# Cflar – CASP8 and FADD-like apoptosis regulator, Mus musculus [O35732]

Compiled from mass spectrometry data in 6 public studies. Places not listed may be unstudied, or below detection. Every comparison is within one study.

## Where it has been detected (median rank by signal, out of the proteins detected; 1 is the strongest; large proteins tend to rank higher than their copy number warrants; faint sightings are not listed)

glomeruli — #5700 of 9700 (1 study)
intestine — #5300 of 8000 (1 study)

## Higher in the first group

B cells purified from lymph nodes of adult C57BL/6 mice; anti-CD40 + IL-4 (40 h) vs naive: quantified only in CD40 + IL-4 (n=3)
B cells purified from lymph nodes of adult C57BL/6 mice; anti-IgM + IL-4 (40 h) vs naive: quantified only in IgM + IL-4 (n=3)
mouse EPP2 pancreatic cancer cells with doxycycline-induced Cas9; 50 nM rapamycin (40 h) vs DMSO in Elp3 knockout cells: 4.6-fold (n=5)

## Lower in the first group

cultured primary mouse mast cells; IL-4 and IL-33 vs untreated: 1.5-fold (n=4)
cultured primary mouse mast cells; IgE, IL-4 and IL-33 vs untreated: 1.8-fold (n=4)

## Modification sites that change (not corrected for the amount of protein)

T189 phosphorylation (O35732): quiescent primary lung fibroblasts from mice, grown to confluence in culture; 450 mOsm/l medium vs 350 mOsm/l control, both at 37 °C: 1.5-fold higher (n=2)